Metabolites identified in a 72-hour Limosilactobacillus reuteri culture grown without bile acids

Limosilactobacillus reuteri strain CF48-3A, a lactic acid bacterium that lives in the gut of humans and other animals, was grown for 72 hours in growth medium without added bile acids. This is the control for cultures given bile acids, which many gut bacteria modify. The whole culture, cells together with spent medium, was analysed by untargeted LC-MS/MS, and compounds were named by matching their fragment spectra to reference libraries.

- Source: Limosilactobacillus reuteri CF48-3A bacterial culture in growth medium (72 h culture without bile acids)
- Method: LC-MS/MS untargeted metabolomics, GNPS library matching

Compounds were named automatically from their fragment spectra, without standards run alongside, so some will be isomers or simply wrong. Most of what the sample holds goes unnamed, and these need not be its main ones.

- C10:0 N-Acyl tyrosine
- cyclo(Tyr-Pro)
- Tyr-C8:0

Two of the matches are N-acyl tyrosines with a C10 and a C8 fatty acyl chain, part of a family of fatty acid–amino acid conjugates produced by gut bacteria. Cyclo(Tyr-Pro) is a diketopiperazine that many bacteria make, though cyclic dipeptides of this kind also arise when peptide-rich media are heat-sterilized.